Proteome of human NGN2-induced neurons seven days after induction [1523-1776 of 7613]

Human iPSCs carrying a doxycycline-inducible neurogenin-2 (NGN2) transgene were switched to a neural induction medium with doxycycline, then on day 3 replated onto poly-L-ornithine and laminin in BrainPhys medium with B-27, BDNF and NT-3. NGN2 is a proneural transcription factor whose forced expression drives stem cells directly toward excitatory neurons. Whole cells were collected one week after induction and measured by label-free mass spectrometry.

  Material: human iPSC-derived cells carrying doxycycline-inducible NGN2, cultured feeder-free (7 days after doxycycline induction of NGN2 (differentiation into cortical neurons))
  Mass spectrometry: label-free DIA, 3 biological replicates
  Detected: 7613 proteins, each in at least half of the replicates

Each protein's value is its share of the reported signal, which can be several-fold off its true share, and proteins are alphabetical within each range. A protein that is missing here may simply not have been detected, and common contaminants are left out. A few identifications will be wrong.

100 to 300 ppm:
  ARFGEF1 Brefeldin A-inhibited guanine nucleotide-exchange protein 1 [Q9Y6D6]
  HDGFL3 Hepatoma-derived growth factor-related protein 3 [Q9Y3E1]
  NCLN BOS complex subunit NCLN [Q969V3]
  NUDT5 ADP-sugar pyrophosphatase [Q9UKK9]
  RAB6B Ras-related protein Rab-6B [Q9NRW1]
  SLC16A1 Monocarboxylate transporter 1 [P53985]
  TMCO1 Calcium load-activated calcium channel [Q9UM00]

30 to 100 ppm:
  AARSD1 Alanyl-tRNA editing protein Aarsd1 [Q9BTE6]
  ABCF3 ATP-binding cassette sub-family F member 3 [Q9NUQ8]
  ACAD9 Complex I assembly factor ACAD9, mitochondrial [Q9H845]
  ACOT1 Acyl-coenzyme A thioesterase 1 [Q86TX2]
  ACOT9 Acyl-coenzyme A thioesterase 9, mitochondrial [Q9Y305]
  ADAM10 Disintegrin and metalloproteinase domain-containing protein 10 [O14672]
  ADAR Double-stranded RNA-specific adenosine deaminase [P55265]
  ADK Adenosine kinase [P55263]
  ADSS2 Adenylosuccinate synthetase isozyme 2 [P30520]
  AGPS Alkyldihydroxyacetonephosphate synthase, peroxisomal [O00116]
  ALDH1B1 Aldehyde dehydrogenase X, mitochondrial [P30837]
  AP3D1 AP-3 complex subunit delta-1 [O14617]
  APOO MICOS complex subunit MIC26 [Q9BUR5]
  ARF5 ADP-ribosylation factor 5 [P84085]
  ARF6 ADP-ribosylation factor 6 [P62330]
  ARFGEF2 Brefeldin A-inhibited guanine nucleotide-exchange protein 2 [Q9Y6D5]
  ARL1 ADP-ribosylation factor-like protein 1 [P40616]
  ASPH Aspartyl/asparaginyl beta-hydroxylase [Q12797]
  ATP2B4 Plasma membrane calcium-transporting ATPase 4 [P23634]
  BLOC1S1 Biogenesis of lysosome-related organelles complex 1 subunit 1 [P78537]
  BOP1 Ribosome biogenesis protein BOP1 [Q14137]
  BPNT1 3'(2'),5'-bisphosphate nucleotidase 1 [O95861]
  BRIX1 Ribosome biogenesis protein BRX1 homolog [Q8TDN6]
  BUD31 Protein BUD31 homolog [P41223]
  C11orf54 Ester hydrolase C11orf54 [Q9H0W9]
  C11orf68 UPF0696 protein C11orf68 [Q9H3H3]
  CAB39 Calcium-binding protein 39 [Q9Y376]
  CALB1 Calbindin [P05937]
  CAMK2D Calcium/calmodulin-dependent protein kinase type II subunit delta [Q13557]
  CCDC50 Coiled-coil domain-containing protein 50 [Q8IVM0]
  CD276 CD276 antigen [Q5ZPR3]
  CD63 CD63 antigen [P08962]
  CDK11B Cyclin-dependent kinase 11B [P21127]
  CERS6 Ceramide synthase 6 [Q6ZMG9]
  CFL2 Cofilin-2 [Q9Y281]
  CHD7 Chromodomain-helicase-DNA-binding protein 7 [Q9P2D1]
  CHP1 Calcineurin B homologous protein 1 [Q99653]
  CISD1 CDGSH iron-sulfur domain-containing protein 1 [Q9NZ45]
  CNP 2',3'-cyclic-nucleotide 3'-phosphodiesterase [P09543]
  COPS3 COP9 signalosome complex subunit 3 [Q9UNS2]
  COPS5 COP9 signalosome complex subunit 5 [Q92905]
  COPS8 COP9 signalosome complex subunit 8 [Q99627]
  CPD Carboxypeptidase D [O75976]
  CPT2 Carnitine O-palmitoyltransferase 2, mitochondrial [P23786]
  CRKL Crk-like protein [P46109]
  CSNK1A1 Casein kinase I isoform alpha [P48729]
  CUL2 Cullin-2 [Q13617]
  CUL4B Cullin-4B [Q13620]
  CYFIP1 Cytoplasmic FMR1-interacting protein 1 [Q7L576]
  CYRIA CYFIP-related Rac1 interactor A [Q9H0Q0]
  DAP3 Small ribosomal subunit protein mS29 [P51398]
  DBT Lipoamide acyltransferase component of branched-chain alpha-keto acid dehydrogenase complex, mitochondrial [P11182]
  DDAH1 N(G),N(G)-dimethylarginine dimethylaminohydrolase 1 [O94760]
  DICER1 Endoribonuclease Dicer [Q9UPY3]
  DNAJC3 DnaJ homolog subfamily C member 3 [Q13217]
  DNAJC7 DnaJ homolog subfamily C member 7 [Q99615]
  DNM1 Dynamin-1 [Q05193]
  EDC4 Enhancer of mRNA-decapping protein 4 [Q6P2E9]
  EHD1 EH domain-containing protein 1 [Q9H4M9]
  EHD3 EH domain-containing protein 3 [Q9NZN3]
  ERGIC1 Endoplasmic reticulum-Golgi intermediate compartment protein 1 [Q969X5]
  EXOC5 Exocyst complex component 5 [O00471]
  EXOC7 Exocyst complex component 7 [Q9UPT5]
  FAM162A Protein FAM162A [Q96A26]
  FBXO2 F-box only protein 2 [Q9UK22]
  FKBP1A Peptidyl-prolyl cis-trans isomerase FKBP1A [P62942]
  FKBP8 Peptidyl-prolyl cis-trans isomerase FKBP8 [Q14318]
  G3BP1 Ras GTPase-activating protein-binding protein 1 [Q13283]
  GAPVD1 GTPase-activating protein and VPS9 domain-containing protein 1 [Q14C86]
  GATD1 Glutamine amidotransferase-like class 1 domain-containing protein 1 [Q8NB37]
  GGCT Gamma-glutamylcyclotransferase [O75223]
  GGH Gamma-glutamyl hydrolase [Q92820]
  GIGYF2 GRB10-interacting GYF protein 2 [Q6Y7W6]
  GLB1 Beta-galactosidase [P16278]
  GNG3 Guanine nucleotide-binding protein G(I)/G(S)/G(O) subunit gamma-3 [P63215]
  GPX4 Phospholipid hydroperoxide glutathione peroxidase GPX4 [P36969]
  GRSF1 G-rich sequence factor 1 [Q12849]
  GSS Glutathione synthetase [P48637]
  GUK1 Guanylate kinase [Q16774]
  GYS1 Glycogen [starch] synthase, muscle [P13807]
  HDAC6 Protein deacetylase HDAC6 [Q9UBN7]
  HM13 Signal peptide peptidase [Q8TCT9]
  IDI1 Isopentenyl-diphosphate Delta-isomerase 1 [Q13907]
  IFT27 Intraflagellar transport protein 27 homolog [Q9BW83]
  ILVBL 2-hydroxyacyl-CoA lyase 2 [A1L0T0]
  IQGAP1 Ras GTPase-activating-like protein IQGAP1 [P46940]
  IVD Isovaleryl-CoA dehydrogenase, mitochondrial [P26440]
  KALRN Kalirin [O60229]
  KDM1A Lysine-specific histone demethylase 1A [O60341]
  KIDINS220 Kinase D-interacting substrate of 220 kDa [Q9ULH0]
  KIF1C Kinesin-like protein KIF1C [O43896]
  KYAT3 Kynurenine--oxoglutarate transaminase 3 [Q6YP21]
  LAMTOR3 Ragulator complex protein LAMTOR3 [Q9UHA4]
  LANCL2 LanC-like protein 2 [Q9NS86]
  LCMT1 Leucine carboxyl methyltransferase 1 [Q9UIC8]
  MACROD1 ADP-ribose glycohydrolase MACROD1 [Q9BQ69]
  MAP1S Microtubule-associated protein 1S [Q66K74]
  MAPK3 Mitogen-activated protein kinase 3 [P27361]
  MARK3 MAP/microtubule affinity-regulating kinase 3 [P27448]
  MBOAT7 Membrane-bound acylglycerophosphatidylinositol O-acyltransferase MBOAT7 [Q96N66]
  MEST Mesoderm-specific transcript homolog protein [Q5EB52]
  MFN2 Mitofusin-2 [O95140]
  MMUT Methylmalonyl-CoA mutase, mitochondrial [P22033]
  MOB4 MOB-like protein phocein [Q9Y3A3]
  MRPL18 Large ribosomal subunit protein uL18m [Q9H0U6]
  MRPL19 Large ribosomal subunit protein bL19m [P49406]
  MRPL2 Large ribosomal subunit protein uL2m [Q5T653]
  MRPL22 Large ribosomal subunit protein uL22m [Q9NWU5]
  MRPL23 Large ribosomal subunit protein uL23m [Q16540]
  MRPL38 Large ribosomal subunit protein mL38 [Q96DV4]
  MRPL53 Large ribosomal subunit protein mL53 [Q96EL3]
  MRPL54 Large ribosomal subunit protein mL54 [Q6P161]
  MRPS16 Small ribosomal subunit protein bS16m [Q9Y3D3]
  MTCH1 Mitochondrial carrier homolog 1 [Q9NZJ7]
  MTCL3 Microtubule cross-linking factor 3 [Q5TF21]
  MTX2 Metaxin-2 [O75431]
  NAA10 N-alpha-acetyltransferase 10 [P41227]
  NCBP2 Nuclear cap-binding protein subunit 2 [P52298]
  NDUFA12 NADH dehydrogenase [ubiquinone] 1 alpha subcomplex subunit 12 [Q9UI09]
  NDUFA6 NADH dehydrogenase [ubiquinone] 1 alpha subcomplex subunit 6 [P56556]
  NDUFA7 NADH dehydrogenase [ubiquinone] 1 alpha subcomplex subunit 7 [O95182]
  NDUFAF2 NADH dehydrogenase [ubiquinone] 1 alpha subcomplex assembly factor 2 [Q8N183]
  NECTIN2 Nectin-2 [Q92692]
  NEMF Ribosome quality control complex subunit NEMF [O60524]
  NFU1 NFU1 iron-sulfur cluster scaffold homolog, mitochondrial [Q9UMS0]
  NHLRC2 NHL repeat-containing protein 2 [Q8NBF2]
  NOP2 28S rRNA (cytosine(4447)-C(5))-methyltransferase [P46087]
  NPLOC4 Nuclear protein localization protein 4 homolog [Q8TAT6]
  NRBP1 Nuclear receptor-binding protein [Q9UHY1]
  NTMT1 N-terminal Xaa-Pro-Lys N-methyltransferase 1 [Q9BV86]
  NUMA1 Nuclear mitotic apparatus protein 1 [Q14980]
  NUP133 Nuclear pore complex protein Nup133 [Q8WUM0]
  NUP210 Nuclear pore membrane glycoprotein 210 [Q8TEM1]
  NUP50 Nuclear pore complex protein Nup50 [Q9UKX7]
  NUP88 Nuclear pore complex protein Nup88 [Q99567]
  OCIAD2 OCIA domain-containing protein 2 [Q56VL3]
  PAK1 Serine/threonine-protein kinase PAK 1 [Q13153]
  PAPSS1 Bifunctional 3'-phosphoadenosine 5'-phosphosulfate synthase 1 [O43252]
  PARP4 Protein mono-ADP-ribosyltransferase PARP4 [Q9UKK3]
  PCBD1 Pterin-4-alpha-carbinolamine dehydratase [P61457]
  PCBP4 Poly(rC)-binding protein 4 [P57723]
  PCCB Propionyl-CoA carboxylase beta chain, mitochondrial [P05166]
  PCDH11X Protocadherin-11 X-linked [Q9BZA7]
  PCP4 Calmodulin regulator protein PCP4 [P48539]
  PCYOX1L Prenylcysteine oxidase 1-like [Q8NBM8]
  PDCD11 Protein RRP5 homolog [Q14690]
  PDCD6 Programmed cell death protein 6 [O75340]
  PDP1 [Pyruvate dehydrogenase [acetyl-transferring]]-phosphatase 1, mitochondrial [Q9P0J1]
  PGM1 Phosphoglucomutase-1 [P36871]
  PGM2L1 Glucose 1,6-bisphosphate synthase [Q6PCE3]
  PHF5A PHD finger-like domain-containing protein 5A [Q7RTV0]
  PIN1 Peptidyl-prolyl cis-trans isomerase NIMA-interacting 1 [Q13526]
  PITRM1 Presequence protease, mitochondrial [Q5JRX3]
  PLA2G6 85/88 kDa calcium-independent phospholipase A2 [O60733]
  PLPBP Pyridoxal phosphate homeostasis protein [O94903]
  PPAT Amidophosphoribosyltransferase [Q06203]
  PPID Peptidyl-prolyl cis-trans isomerase D [Q08752]
  PPM1A Protein phosphatase 1A [P35813]
  PPP2R5E Serine/threonine-protein phosphatase 2A 56 kDa regulatory subunit epsilon isoform [Q16537]
  PPP3CA Protein phosphatase 3 catalytic subunit alpha [Q08209]
  PQBP1 Polyglutamine-binding protein 1 [O60828]
  PRKAA1 5'-AMP-activated protein kinase catalytic subunit alpha-1 [Q13131]
  PRKAR1A cAMP-dependent protein kinase type I-alpha regulatory subunit [P10644]
  PRKAR2B cAMP-dependent protein kinase type II-beta regulatory subunit [P31323]
  PRPF38A Pre-mRNA-splicing factor 38A [Q8NAV1]
  PRPSAP2 Phosphoribosyl pyrophosphate synthase-associated protein 2 [O60256]
  PSME2 Proteasome activator complex subunit 2 [Q9UL46]
  PTBP2 Polypyrimidine tract-binding protein 2 [Q9UKA9]
  PTCD3 Small ribosomal subunit protein mS39 [Q96EY7]
  PTDSS2 Phosphatidylserine synthase 2 [Q9BVG9]
  PTP4A2 Protein tyrosine phosphatase type IVA 2 [Q12974]
  PTPN11 Tyrosine-protein phosphatase non-receptor type 11 [Q06124]
  RAB35 Ras-related protein Rab-35 [Q15286]
  RAB3GAP2 Rab3 GTPase-activating protein non-catalytic subunit [Q9H2M9]
  RAB4B Ras-related protein Rab-4B [P61018]
  RAB8B Ras-related protein Rab-8B [Q92930]
  RABL6 Rab-like protein 6 [Q3YEC7]
  RGPD8 RANBP2-like and GRIP domain-containing protein 8 [O14715]
  RHOB Rho-related GTP-binding protein RhoB [P62745]
  RIC8A Chaperone Ric-8A [Q9NPQ8]
  RPA1 Replication protein A 70 kDa DNA-binding subunit [P27694]
  RRBP1 Ribosome-binding protein 1 [Q9P2E9]
  RRP9 U3 small nucleolar RNA-interacting protein 2 [O43818]
  SARS2 Serine--tRNA ligase, mitochondrial [Q9NP81]
  SBDS Ribosome maturation protein SBDS [Q9Y3A5]
  SCAMP5 Secretory carrier-associated membrane protein 5 [Q8TAC9]
  SCG3 Secretogranin-3 [Q8WXD2]
  SCP2 Sterol carrier protein 2 [P22307]
  SEC23B Protein transport protein Sec23B [Q15437]
  SERPINB9 Serpin B9 [P50453]
  SF3B6 Splicing factor 3B subunit 6 [Q9Y3B4]
  SH3GLB2 Endophilin-B2 [Q9NR46]
  SKIC2 Superkiller complex protein 2 [Q15477]
  SKIC8 Superkiller complex protein 8 [Q9GZS3]
  SLC25A10 Mitochondrial dicarboxylate carrier [Q9UBX3]
  SLC25A20 Mitochondrial carnitine/acylcarnitine carrier protein [O43772]
  SLK STE20-like serine/threonine-protein kinase [Q9H2G2]
  SMC3 Structural maintenance of chromosomes protein 3 [Q9UQE7]
  SMPD4 Sphingomyelin phosphodiesterase 4 [Q9NXE4]
  SMURF1 E3 ubiquitin-protein ligase SMURF1 [Q9HCE7]
  SNCB Beta-synuclein [Q16143]
  SNRPB2 U2 small nuclear ribonucleoprotein B'' [P08579]
  SNX2 Sorting nexin-2 [O60749]
  SNX6 Sorting nexin-6 [Q9UNH7]
  SPRYD4 SPRY domain-containing protein 4 [Q8WW59]
  SRGAP3 SLIT-ROBO Rho GTPase-activating protein 3 [O43295]
  SRP68 Signal recognition particle subunit SRP68 [Q9UHB9]
  SRPRA Signal recognition particle receptor subunit alpha [P08240]
  STRIP1 Striatin-interacting protein 1 [Q5VSL9]
  STRN4 Striatin-4 [Q9NRL3]
  STX1B Syntaxin-1B [P61266]
  SUMO1 Small ubiquitin-related modifier 1 [P63165]
  SUSD2 Sushi domain-containing protein 2 [Q9UGT4]
  SYNGR1 Synaptogyrin-1 [O43759]
  TAMM41 Phosphatidate cytidylyltransferase, mitochondrial [Q96BW9]
  TBCC Tubulin-specific chaperone C [Q15814]
  TBRG4 FAST kinase domain-containing protein 4 [Q969Z0]
  TCOF1 Treacle protein [Q13428]
  TFRC Transferrin receptor protein 1 [P02786]
  TIPRL TIP41-like protein [O75663]
  TM9SF3 Transmembrane 9 superfamily member 3 [Q9HD45]
  TMED2 Transmembrane emp24 domain-containing protein 2 [Q15363]
  TMED7 Transmembrane emp24 domain-containing protein 7 [Q9Y3B3]
  TNKS1BP1 182 kDa tankyrase-1-binding protein [Q9C0C2]
  TNPO3 Transportin-3 [Q9Y5L0]
  TOLLIP Toll-interacting protein [Q9H0E2]
  TOMM20 Mitochondrial import receptor subunit TOM20 homolog [Q15388]
  TPD52 Tumor protein D52 [P55327]
  TRAPPC3 Trafficking protein particle complex subunit 3 [O43617]
  TRAPPC6B Trafficking protein particle complex subunit 6B [Q86SZ2]
  TRIM62 E3 ubiquitin-protein ligase TRIM62 [Q9BVG3]
  TWF2 Twinfilin-2 [Q6IBS0]
  TXLNA Alpha-taxilin [P40222]
  TXN2 Thioredoxin, mitochondrial [Q99757]
  UBE2D1 Ubiquitin-conjugating enzyme E2 D1 [P51668]
  UBE2E2 Ubiquitin-conjugating enzyme E2 E2 [Q96LR5]
  UBE2O (E3-independent) E2 ubiquitin-conjugating enzyme [Q9C0C9]
  UCHL5 Ubiquitin carboxyl-terminal hydrolase isozyme L5 [Q9Y5K5]
  UMPS Uridine 5'-monophosphate synthase [P11172]
  VBP1 Prefoldin subunit 3 [P61758]
  VPS13A Intermembrane lipid transfer protein VPS13A [Q96RL7]
  WARS1 Tryptophan--tRNA ligase, cytoplasmic [P23381]
  WBP11 WW domain-binding protein 11 [Q9Y2W2]
  WBP2 WW domain-binding protein 2 [Q969T9]
  WDR47 WD repeat-containing protein 47 [O94967]
  YLPM1 YLP motif-containing protein 1 [P49750]
  ZYX Zyxin [Q15942]